NEK7, NIMA-related kinase 7, Equus caballus [ENSECAP00000014726]

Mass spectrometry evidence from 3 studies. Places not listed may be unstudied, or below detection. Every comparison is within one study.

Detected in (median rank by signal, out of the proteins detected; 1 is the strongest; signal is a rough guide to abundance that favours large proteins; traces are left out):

* left ventricle; rank 1200 of 4500 (1 study)
* right atrium; rank 1400 of 4800 (1 study)
* right ventricle; rank 1400 of 4600 (1 study)
* left atrium; rank 1500 of 4500 (1 study)
* articular cartilage; rank 2000 of 3000 (1 study)
* superficial digital flexor tendon; rank 2500 of 4600 (1 study)
* deep digital flexor tendon; rank 2700 of 3900 (1 study)